prx122 – Peroxidase, Oryza sativa

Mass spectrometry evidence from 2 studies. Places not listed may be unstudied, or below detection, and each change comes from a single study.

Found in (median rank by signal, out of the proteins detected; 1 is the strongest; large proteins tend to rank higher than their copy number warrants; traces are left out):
* seedling [rank 980 of 4200 (1 study)]
* shoot (Oryza sativa with Rhizoctonia solani) [rank 2400 of 4300 (1 study)]
* shoot [rank 2600 of 4300 (1 study)]